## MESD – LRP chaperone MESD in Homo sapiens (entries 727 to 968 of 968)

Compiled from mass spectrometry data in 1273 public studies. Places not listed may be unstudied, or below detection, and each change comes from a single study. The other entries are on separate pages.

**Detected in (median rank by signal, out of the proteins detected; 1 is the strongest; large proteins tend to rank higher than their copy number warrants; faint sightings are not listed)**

H226 cells [rank 2000 of 3100 (1 study)]
temporal cortex [rank 2600 of 5300 (1 study)]
dentate gyrus [rank 2500 of 4900 (1 study)]
femoral artery [rank 2100 of 3600 (1 study)]
SIG-M5 cells [rank 2700 of 5800 (1 study)]
renal proximal tubular epithelial cells (Homo sapiens with BK polyomavirus) [rank 3100 of 7500 (1 study)]
oral squamous cell carcinoma [rank 2400 of 4600 (1 study)]
prostate tumor orthograft (Homo sapiens with Mus musculus) [rank 2000 of 3000 (1 study)]
tonsil [rank 2600 of 5000 (1 study)]
blood [rank 2100 of 3400 (1 study)]
hippocampus [rank 2400 of 4200 (3 studies, 2300 to 2700)]
hippocampal graft (Homo sapiens with Mus musculus) [rank 3300 of 7600 (1 study)]
HCCLM3 cells [rank 2900 of 5800 (1 study)]
nasal epithelium ALI culture (Homo sapiens with Severe acute respiratory syndrome coronavirus 2) [rank 2500 of 4300 (1 study)]
soleus muscle [rank 2600 of 4700 (2 studies, 1900 to 3300)]
nasal epithelium ALI culture [rank 2500 of 4300 (1 study)]
SK-N-BE(2)-C cells [rank 2600 of 4700 (1 study)]
left atrium [rank 2800 of 5300 (1 study)]
aortic valve [rank 2400 of 3800 (1 study)]
craniopharyngioma [rank 2400 of 3600 (1 study)]
Burkitt lymphoma tumor [rank 2800 of 4900 (1 study)]
right atrial appendage [rank 2600 of 3900 (1 study)]
bile duct [rank 2800 of 4600 (1 study)]
skull bone marrow [rank 2800 of 4300 (1 study)]
RC-K8 cells [rank 3800 of 7800 (1 study)]
D283 Med cells [rank 4200 of 9600 (1 study)]
LM2 cells [rank 3700 of 7400 (1 study)]
MUTZ-3 cells [rank 2900 of 4200 (1 study)]
white matter [rank 3700 of 6900 (1 study)]
Flp-In T-REx 293 cells [rank 4200 of 8300 (1 study)]
substantia nigra [rank 3300 of 5000 (2 studies, 3000 to 3600)]
organotypic epidermis [rank 3900 of 6700 (1 study)]
vertebra bone marrow [rank 3600 of 5400 (1 study)]

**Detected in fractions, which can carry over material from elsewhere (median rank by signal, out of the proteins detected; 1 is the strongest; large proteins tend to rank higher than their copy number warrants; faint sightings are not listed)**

K562 cells, mitochondria soluble fraction [rank 82 of 2200 (1 study)]
HEK293F cells, microsomes [rank 160 of 3500 (1 study)]
UL3 cells, acid-soluble proteins [rank 58 of 340 (1 study)]
colorectal cancer organoids, culture medium [rank 210 of 3700 (1 study)]
placenta, culture medium [rank 73 of 360 (1 study)]
HEK293T cells, REEP5-positive ER membrane vesicles [rank 230 of 3700 (1 study)]
aorta, heparin cation exchange peak [rank 200 of 1900 (1 study)]
HEK293T cells, SEC61b-positive ER membrane vesicles [rank 210 of 1700 (1 study)]
COLO 205 cells, culture medium [rank 270 of 2200 (1 study)]
metastatic melanoma tissue, extracellular vesicles [rank 460 of 6000 (1 study)]
MCF7 cells, membrane and organelle fraction [rank 260 of 1800 (1 study)]
U2OS cells, mitochondria-enriched membranes [rank 400 of 3900 (1 study)]
K562 cells, mitochondria insoluble fraction [rank 340 of 2700 (1 study)]
HEK293T cells, mitochondria [rank 400 of 2900 (1 study)]
HCT116 cells, culture medium [rank 360 of 2400 (1 study)]
THP-1 macrophages, lipid droplets [rank 300 of 1600 (1 study)]
SH-SY5Y cells, plasma membrane [rank 540 of 4600 (1 study)]
umbilical vein endothelial cells, mitochondria (Homo sapiens with Acinetobacter baumannii) [rank 470 of 2600 (1 study)]
BEAS-2B cells, nucleus [rank 560 of 3600 (1 study)]
retinal pigment epithelium, mitochondria-enriched fraction [rank 610 of 4100 (1 study)]
SH-SY5Y cells, extracellular neuromelanin-like granules [rank 420 of 1900 (1 study)]
engineered vascular tissue, soluble extract [rank 870 of 8100 (1 study)]
K562 cells, mitochondria [rank 550 of 3100 (1 study)]
IMR-90 cells, soluble fraction [rank 820 of 7100 (1 study)]
HL-60 cells, nucleus [rank 420 of 1900 (1 study)]
NLF cells, plasma membrane [rank 650 of 4300 (1 study)]
IMR-5 cells, plasma membrane [rank 680 of 4500 (1 study)]
NBL-S cells, plasma membrane [rank 710 of 4800 (1 study)]
hippocampus, RIPA buffer extract [rank 660 of 4200 (1 study)]
neuroblastoma xenograft, plasma membrane [rank 670 of 4300 (1 study)]
fibroblasts, mitochondria [rank 500 of 2300 (1 study)]
myeloma plasma cells, cell surface [rank 480 of 2000 (1 study)]
fibroblasts, mitochondria-enriched membranes [rank 590 of 3100 (1 study)]
HAP1 cells, mitochondria [rank 560 of 2700 (1 study)]
LoVo cells, culture medium [rank 510 of 2100 (1 study)]
A549 cells, early endosomes (Homo sapiens with Influenza A virus) [rank 950 of 7400 (1 study)]
NB-EBC1 cells, plasma membrane [rank 830 of 5000 (1 study)]
A549 cells, late endosomes (Homo sapiens with Influenza A virus) [rank 1000 of 7200 (1 study)]
HEK293 cells, mitochondria [rank 880 of 5600 (4 studies, 700 to 1100)]
MDA-MB-231 cells, membranes [rank 780 of 4300 (1 study)]
U2OS cells, mitochondria [rank 560 of 2100 (1 study)]
ASC52telo cells, extracellular vesicles [rank 740 of 3700 (1 study)]
Huh7 cells, cytoplasm [rank 920 of 5700 (1 study)]
KM12L4a cells, culture medium [rank 640 of 2700 (1 study)]
liver, microsomes [rank 760 of 3800 (1 study)]
U2OS cells, mitochondrial membranes [rank 770 of 3600 (1 study)]
HBEC34-KT cells, culture medium [rank 930 of 5000 (1 study)]
induced pluripotent stem cells, mitochondria-enriched membranes [rank 760 of 3300 (1 study)]
HEK293T cells, microsomes [rank 1100 of 6400 (1 study)]
glioblastoma cells, mitochondria-associated membranes [rank 1200 of 7500 (1 study)]
Caco-2 cells, culture medium [rank 630 of 2200 (1 study)]
BEAS-2B cells, cytoplasm [rank 860 of 3800 (1 study)]
HEK293 cells, nucleoplasm [rank 890 of 4000 (1 study)]
HEK293F cells, cytoplasm [rank 1100 of 5700 (1 study)]
SK-N-AS cells, plasma membrane [rank 960 of 4400 (1 study)]
pancreatic cancer cell lines, cell surface [rank 870 of 3600 (1 study)]
Kelly cells, plasma membrane [rank 870 of 3400 (1 study)]
SK-N-BE(2)-C cells, plasma membrane [rank 1100 of 4900 (1 study)]
umbilical vein endothelial cells, mitochondria [rank 840 of 2900 (1 study)]
foreskin fibroblasts, cytoplasm [rank 1200 of 5900 (1 study)]
brain white matter, myelin [rank 1100 of 4600 (1 study)]
HUVEC, culture medium [rank 930 of 3100 (1 study)]
NCCIT cells, membranes [rank 990 of 3400 (1 study)]
HEK293 cells, soluble fraction [rank 1100 of 4200 (1 study)]
retina, lysis buffer extract [rank 1200 of 4400 (1 study)]
NGP cells, plasma membrane [rank 1400 of 5500 (1 study)]
SW480 cells, culture medium [rank 1400 of 5100 (1 study)]
LS1034 cells, culture medium [rank 1500 of 5700 (1 study)]
K562 cells, NP-40-soluble fraction [rank 1500 of 5400 (1 study)]
fibroblasts, organelles [rank 1800 of 6700 (1 study)]
fibroblasts, organelles (Homo sapiens with Murine respirovirus) [rank 1900 of 6700 (1 study)]
engineered vascular tissue, ECM-enriched extract (guanidine) [rank 2200 of 7800 (1 study)]

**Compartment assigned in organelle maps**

endoplasmic reticulum [Flp-In 293 cells, MRC-5 cells, fibroblasts, HFFF2 cells, U2OS cells, liver, HEK293 cells, SGBS adipocytes, THP-1 cells, iNeurons, CFBE41o- cells, A549 cells]

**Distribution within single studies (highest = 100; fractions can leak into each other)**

HCC1569 cells 100, MCF7 cells 91, HCC70 cells 70, BT-549 cells 70, down to SK-BR-3 cells 53
MCF7 cells 100, HCC38 cells 75, BT-20 cells 73, CAL-51 cells 67, down to SUM149PT cells 51
SUM185PE cells 100, HCC1937 cells 91, BT-549 cells 65, MDA-MB-231 cells 64, down to HCC2157 cells 37
hepatocytes 100, Kupffer cells 70, hepatic stellate cells 36, liver sinusoidal endothelial cells 18
ME-1 cells 100, HL-60 cells 98, ML-2 cells 91, SET-2 cells 88, down to SIG-M5 cells 27
SK-MEL-3 cells 100, SH-4 cells 69, SK-MEL-1 cells 69, RPMI-7951 cells 67, down to A375 cells 36
SU.86.86 cells 100, TT cells 81, KYSE-270 cells 40, COR-L24 cells 23
MKN cells 100, HFE cells 93, NUGC cells 50
fractions of trophectoderm stem cells: whole 100, nanovesicles 59, extracellular vesicles 32
PLC/PRF/5 cells 100, HepG2 cells 68, Huh7 cells 54, Hep3B cells 50, down to HLE cells 26
MCF7 cells 100, LPS141 cells 98, SK-MEL-2 cells 79, A431 cells 65, down to SK-MEL-147 cells 31
Panc 10.05 cells 100, SW1990 cells 88, AsPC-1 cells 87, PANC-1 cells 77, down to MIA PaCa-2 cells 32
PLC/PRF/5 cells 100, HepG2 cells 69, Huh7 cells 54, Hep3B cells 50, down to HLE cells 26
NCI-H1437 cells culture medium 100, NCI-H23 cells culture medium 23, NCI-H1975 cells culture medium 22
CaOV3 cells 100, A2780 cells 78, KURAMOCHI cells 71, IGROV1 cells 70, down to OVSAHO cells 40
fractions of neural stem cells: cytosol 100, whole 92, nucleus 43
MCF10A cells 100, MDA-MB-231 cells 46, BT-549 cells 44
fractions of HEK293T cells: REEP5-positive ER membrane vesicles 100, microsomes 18, whole 7
fractions of HEK293T cells: SEC61b-positive ER membrane vesicles 100, microsomes 32, whole 8
fractions of MDA-MB-231 cells: motile vesicles 100, large extracellular vesicles 71, blebbisomes 53, small extracellular vesicles 6

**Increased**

hESC-macrophage engraftment vs no macrophages, day 3, in engineered cardiac microtissues from human embryonic stem cell-derived cardiomyocytes and fibroblasts: 1.9-fold (n=7)
hESC-macrophage engraftment vs no macrophages, day 14, in engineered cardiac microtissues from human embryonic stem cell-derived cardiomyocytes and fibroblasts: 1.7-fold (n=9)
Torin plus ATR inhibitor vs Torin alone, in cultured human cells (FamC set): 1.4-fold (n=4)
Torin plus ATR inhibitor vs Torin alone, in cultured human cells (FamB set): 1.3-fold (n=4)
STM METTL3 inhibitor vs DMSO, in cultured human cells: 1.5-fold (n=4)
embryoid body differentiation vs undifferentiated stem cells, in embryoid bodies differentiated from human HS980 embryonic stem cells vs human HS980 embryonic stem cells: 1.4-fold (n=3)
Barrett's esophagus vs normal esophagus, in esophageal biopsies from humans: 1.8-fold (n=5)
HSV-1 infection 72 h vs 0 h, in human gingival fibroblasts cultured in vitro: 1.5-fold (n=3)
USP18 knockout vs wild type, both treated with IFN, in human HAP1 cells: 2.1-fold (n=3)
IFNα2a vs untreated, in USP18 knockout, in human HAP1 cells: 1.8-fold (n=3)
chronic heat stress 39 °C for 1 day vs 37 °C, wild type, in human HEK293T cells: 1.5-fold (n=3)
chronic heat stress 39 °C for 4 days vs 37 °C, wild type, in human HEK293T cells: 1.5-fold (n=3)
day 12 of hepatogenic differentiation vs day 0 undifferentiated, in human induced pluripotent stem cells undergoing hepatogenic differentiation: 1.7-fold (n=4)
day 12 of HC3X differentiation vs day 0 undifferentiated, in human induced pluripotent stem cells undergoing hepatogenic differentiation: 2.1-fold (n=4)
day 20 of HC3X differentiation vs day 0 undifferentiated, in human induced pluripotent stem cells undergoing hepatogenic differentiation: 1.8-fold (n=4)
HCMV infection (72 h) vs mock, in wild-type cells, in human HFF-1 foreskin fibroblasts: 1.7-fold (n=4)
vaccinia virus infection (18 h) vs mock, in human HFFF-TERT fibroblasts, cell-surface glycoprotein enrichment: 3.4-fold (n=2)
narciclasine (24 h) vs DMSO, in human HMC3 microglial cells: 1.7-fold (n=3)
Torin2 (24 h) vs DMSO, in human HMC3 microglial cells: 2.2-fold (n=3)
day 7 vs day 0 of differentiation, in human imBMEP-A immortalized bone marrow erythroid progenitor cells: 1.8-fold (n=8)
FAM134A/B/C, TEX264 and CCPG1 quintuple knockout vs wild type, in day-12 induced neurons derived from human H9 embryonic stem cells: 1.3-fold (n=3)
ATG12 knockout vs wild type, in human H9 embryonic stem cell-derived induced neurons at day 20 of differentiation: 1.6-fold (n=4)
penta ER-phagy receptor knockout vs wild type, in human H9 embryonic stem cell-derived induced neurons at day 20 of differentiation: 1.5-fold (n=4)
JC polyomavirus infection (day 21) vs mock infection, in small extracellular vesicles from the supernatant of human iPSC-derived astrocytes: 1.8-fold (n=4)
day 17 of differentiation vs day 0, in human induced pluripotent stem cells differentiated into keratinocytes in culture: 1.5-fold (n=5)
day 10 of neuronal differentiation vs undifferentiated iPSCs, in human KOLF2.1J iPSCs differentiated into neurons in culture: 1.9-fold (n=5)
day 14 of neuronal differentiation vs undifferentiated iPSCs, in human KOLF2.1J iPSCs differentiated into neurons in culture: 1.6-fold (n=5)
day 21 of neuronal differentiation vs undifferentiated iPSCs, in human KOLF2.1J iPSCs differentiated into neurons in culture: 2-fold (n=5)
day 28 of neuronal differentiation vs undifferentiated iPSCs, in human KOLF2.1J iPSCs differentiated into neurons in culture: 2.3-fold (n=5)
day 3 vs day 0 of doxycycline-induced NGN3 differentiation, in human NGN3-inducible iPSC-derived neurons (NGN3m line) differentiated in culture: 1.7-fold (n=3)
day 5 vs day 0 of doxycycline-induced NGN3 differentiation, in human NGN3-inducible iPSC-derived neurons (NGN3m line) differentiated in culture: 1.6-fold (n=3)
day 4 of differentiation vs day 0 iPSCs, in human Ff-I01 iPSCs differentiated into hepatocyte-like cells in 2D culture: 1.5-fold (n=2)
day 7 of differentiation vs day 0 iPSCs, in human Ff-I01 iPSCs differentiated into hepatocyte-like cells in 2D culture: 1.6-fold (n=3)
day 13 of differentiation vs day 0 iPSCs, in human Ff-I01 iPSCs differentiated into hepatocyte-like cells in 2D culture: 1.5-fold (n=3)
day 17 of differentiation vs day 0 iPSCs, in human Ff-I01 iPSCs differentiated into hepatocyte-like cells in 2D culture: 1.4-fold (n=2)
day 21 of differentiation vs day 0 iPSCs, in human Ff-I01 iPSCs differentiated into hepatocyte-like cells in 2D culture: 1.3-fold (n=3)
chromophobe renal cell carcinoma tumour vs adjacent healthy kidney tissue, in adjacent non-tumour kidney tissue from patients with chromophobe renal cell carcinoma: 1.6-fold (n=10)
hepatocellular carcinoma vs intrahepatic cholangiocarcinoma on normal liver, in fresh-frozen tumour tissue from patients with liver or bile duct cancers: 1.6-fold (n=6)
compound T (48 h) vs DMSO, in human LNCaP cells: 1.5-fold (n=3)
lung adenocarcinoma vs matched adjacent normal lung, in surgically resected lung tissue from lung adenocarcinoma patients: 1.8-fold (n=22)
M1 macrophages vs monocytes, in monocyte-derived myeloid cells from healthy human blood donors vs monocytes from healthy human blood donors: 2-fold (n=3)
M2 macrophages vs monocytes, in monocyte-derived myeloid cells from healthy human blood donors vs monocytes from healthy human blood donors: 1.9-fold (n=3)
E14 (1 µM, 18 h) vs DMSO, in human MM.1S multiple myeloma cells: 2-fold (n=4)
COX4I1 sgRNA vs control sgRNA, in mitochondria isolated from human MOLM-13 Cas9-expressing leukemia cells: 1.4-fold (n=3)
TGFb1 (20 ng/ml, 5 h) vs untreated, both with control siRNA, in conditioned medium of immortalized Duchenne muscular dystrophy human myotubes: 2.1-fold (n=3)
neural progenitor cells vs pluripotent stem cells, in neural progenitor cells differentiated from human induced pluripotent stem cells vs human induced pluripotent stem cells: 1.7-fold (n=6)
P3H1 siRNA vs control siRNA, in human PANC-1 pancreatic cancer cells: 1.7-fold (n=3)
crenolanib vs PDGFB, in conditioned medium of human pancreatic stellate cells: 1.7-fold (n=3)
doxycycline-induced EWSR1-FLI1 knockdown vs untreated, in human RD-ES Ewing sarcoma cells with doxycycline-inducible EWSR1-FLI1 shRNA: 1.8-fold (n=3)
day 8 vs day 0 of neuronal induction, 2D culture, in human ReNcell neural stem cells differentiated into neurons: 1.6-fold (n=2)
day 18 vs day 0 of neuronal induction, 2D culture, in human ReNcell neural stem cells differentiated into neurons: 1.6-fold (n=2)
day 8 vs day 0 of neuronal induction, 3D culture, in human ReNcell neural stem cells differentiated into neurons: 1.7-fold (n=2)
day 18 vs day 0 of neuronal induction, 3D culture, in human ReNcell neural stem cells differentiated into neurons: 2.3-fold (n=2)
retinoic acid in 10% FBS for 6 days vs undifferentiated, in human SH-SY5Y neuroblastoma cells: 1.7-fold (n=3)
retinoic acid then retinoic acid plus TPA in 10% FBS for 6 days vs undifferentiated, in human SH-SY5Y neuroblastoma cells: 1.7-fold (n=3)
FB23-2 (8 µM, 24 h) vs DMSO, in patient-derived SU-DIPGXIII diffuse midline glioma cells: 2.3-fold (n=3)
early-onset Alzheimer's disease vs age-matched cognitively unimpaired younger controls, in post-mortem middle temporal lobe grey matter from human donors: 4.2-fold (n=11)
late-onset Alzheimer's disease vs age-matched cognitively unimpaired older controls, in post-mortem middle temporal lobe grey matter from human donors: 2.6-fold (n=31)
MVA infection (12 h) vs mock-infected (12 h), in PMA-differentiated human THP-1 macrophages: 1.5-fold (n=2)
MVA infection with cytosine arabinoside (12 h) vs mock-infected (12 h), in PMA-differentiated human THP-1 macrophages: 1.5-fold (n=2)
2% DMSO vs N2B27 medium without DMSO, in human naive pluripotent stem cells differentiated in 2D culture toward trophectoderm: 2.3-fold
IDN-6556 added to TNF plus Smac mimetic (7 h), in culture supernatant of human U937 cells: 2.4-fold (n=4)
DON vs untreated, in human U937 promonocytic cells: 1.4-fold (n=3)
DON plus prostratin vs untreated, in human U937 promonocytic cells: 1.4-fold (n=3)
etoposide-resistant WERI-ETOR vs parental WERI-RB1, in human WERI-RB1 retinoblastoma cells: 2.1-fold (n=5)

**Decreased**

actinomycin D + nutlin-3a vs untreated, in human A549 lung carcinoma cells (lysate): 1.6-fold (n=3)
EBV infection (2 days) vs uninfected, in primary B cells isolated from human peripheral blood and cultured: 1.4-fold (n=3)
EBV infection (4 days) vs uninfected, in primary B cells isolated from human peripheral blood and cultured: 1.4-fold (n=3)
BT-549 triple-negative breast cancer cells vs non-tumorigenic MCF-10A cells, in human BT-549 breast cancer cells vs human MCF-10A breast epithelial cells: 2.2-fold (n=9)
day 120 vs day 0 of differentiation, in human cerebral organoids derived from stem cells: 1.3-fold (n=4)
Torin vs DMSO, in cultured human cells (FamC set): 1.4-fold (n=4)
30 days of differentiation vs undifferentiated stem cells, in human neocortex-derived neuroepithelial stem cell cultures: 2-fold (n=3)
formalin fixation vs fresh-frozen, 120 min heat incubation, in human HEK293 cells: 3.3-fold (n=4)
HNF4A DNA-binding domain deletion vs wild type, at day 9, in hepatic progenitor cells (day 9 of differentiation) derived from human embryonic stem cells: 2-fold (n=4)
day 40 neurons vs undifferentiated iPSCs, in human iPSC-derived NGN2-induced glial-free excitatory neurons (igNeurons) differentiated from iPSCs: 1.9-fold (n=3)
day 60 vs day 5 of maturation, cTnC D65A mutant, in human iPSC-derived cardiomyocytes: 3.2-fold (n=3)
chronic BRAF-inhibitor resistant vs parental, both DMSO-treated, in human K029A melanoma cells: 2-fold (n=3)
imatinib-resistant ImR vs parental K562, both drug-free, in human K562 chronic myeloid leukemia cells and their imatinib-resistant derivative ImR: 2-fold (n=4)
MDA-MB-231 triple-negative breast cancer cells vs non-tumorigenic MCF-10A cells, in human MDA-MB-231 breast cancer cells vs human MCF-10A breast epithelial cells: 2.1-fold (n=9)
formalin-fixed paraffin-embedded vs fresh frozen preservation, in WHO grade I meningioma tumour tissue from patients: 1.6-fold (n=8)
pancreatic ductal adenocarcinoma vs normal, in formalin-fixed paraffin-embedded pancreas tissue from people: 1.5-fold (n=9)
10 µM TBBPA vs DMSO (8 days), in in vitro differentiated human SGBS adipocytes: 1.9-fold (n=4)
periprosthetic joint infection vs non-infectious arthroplasty failure, in sonicate fluid from arthroplasty components removed at revision surgery from people: 2.5-fold (n=24)

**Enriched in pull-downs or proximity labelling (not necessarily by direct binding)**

calnexin-HA pull-down vs untagged-cell pull-down, mock-infected, in anti-HA pull-downs of ER-enriched post-mitochondrial fractions from human A549 cells: 15-fold (n=6)
6psHA pull-down vs biotin alone, in pull-downs with NeutrAvidin beads from lysates of human bone marrow stromal cells: quantified only in 6psHA (n=5)
GPER1-APEX2 proximity labelling vs APEX2-NES control, in streptavidin pull-downs of biotinylated proteins from human HEK293T cells transiently expressing APEX2 fusion proteins: quantified only in GPER1-APEX2 (n=3)
GPER1-APEX2 with estradiol vs APEX2-NES control, in streptavidin pull-downs of biotinylated proteins from human HEK293T cells transiently expressing APEX2 fusion proteins: quantified only in GPER1-APEX2 + E2 (n=3)
EMC1-myc (Bpa variants) pull-down vs empty vector control, in anti-myc pull-downs from human HEK293T cells: 3.6-fold (n=4)
LOX-BioID pull-down vs control pull-down, in streptavidin pull-downs from human MDA-MB-468 cells: quantified only in LOX BioID (n=3)
TLR7 probe vs IgG control, in streptavidin pull-downs of cell-surface proximity-labelled human MEL562 melanoma cells: 7.6-fold (n=3)

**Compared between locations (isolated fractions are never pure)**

embryonal carcinoma cells vs foreskin fibroblasts, in Homo sapiens: 1.7-fold lower (n=3)
heparin cation exchange peak vs protein extract, in guanidine-HCl extracts of thoracic aortic aneurysm tissue from patients: 41-fold higher (n=4)
density fraction 7 (mitochondria-enriched EVs) vs fraction 4 (endo-lysosomal-enriched EVs), in extracellular vesicles isolated by density gradient from postmortem brain tissue of individuals with Alzheimer's disease: 1.6-fold higher (n=8)
MAIT cells vs non-MAIT CD8+ T cells, in FACS-sorted T cell populations from peripheral blood of healthy adult volunteers: quantified only in MAIT cells (n=3)
membrane/organelle fraction vs cytosol, resting cells, in Homo sapiens CD4+ T cells: 3.1-fold higher (n=3)
nucleus vs cytoplasm in mock-infected cells, in Homo sapiens cultured cells: 5.1-fold lower (n=4)
fibroblastic foci vs IPF alveoli, in laser-capture microdissected formalin-fixed lung tissue from humans: 3.5-fold higher (n=12)
fibroblasts vs iPSCs, in Homo sapiens: 1.3-fold higher (n=3)
plasma membrane vs crude membrane in hCMEC/D3 cells, in Homo sapiens hCMEC/D3 cells: 1.8-fold lower (n=3)
HCT116 vs HCT15 cells, both with BSA vehicle, in Homo sapiens: 1.6-fold higher (n=6)
microsomes vs cell lysate, in human HEK293T cells expressing cleavable epitope-tagged REEP5: 2.4-fold higher (n=3)
microsomes vs cell lysate, in human HEK293T cells expressing cleavable epitope-tagged SEC61b: 3.2-fold higher (n=3)
hepatic stellate cells vs hepatocytes, in Homo sapiens: 2.2-fold lower (n=3)
HepG2 cells vs PH5CH hepatocytes, in Homo sapiens: 1.9-fold higher (n=3)
Huh-7 Lunet hepatoma cells vs HEK293 cells, in Homo sapiens: 1.6-fold higher (n=4)
KURAMOCHI vs OVSAHO cells, in Homo sapiens: 1.8-fold higher (n=6)
KURAMOCHI vs NIHOVCAR3 cells, in Homo sapiens: 1.5-fold higher (n=6)
liver sinusoidal endothelial cells vs hepatocytes, in Homo sapiens: 4.9-fold lower (n=3)
MCF-7 vs HEK293 cells, in Homo sapiens: 2.4-fold higher (n=3)
MoVes vs small EVs, in extracellular vesicles from human MDA-MB-231 breast cancer cells: 19-fold higher (n=3)
nucleus vs whole cell input, in human neural stem cells: 2-fold lower (n=4)
nucleus vs cytosol, in human neural stem cells: 2.2-fold lower (n=4)
islets vs exocrine tissue, non-pregnant, in Homo sapiens: 1.6-fold lower (n=6)
extruded nanovesicles vs whole cell lysate, in Homo sapiens trophectoderm stem cells: 1.9-fold lower (n=5)
extracellular vesicles vs whole cell lysate, in Homo sapiens trophectoderm stem cells: 2.4-fold lower (n=6)

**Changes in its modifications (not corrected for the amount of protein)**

K85 acetylation (Q14696): KANSL2 knockout vs wild type, in human JJN3 multiple myeloma cells: 1.3-fold lower (n=4)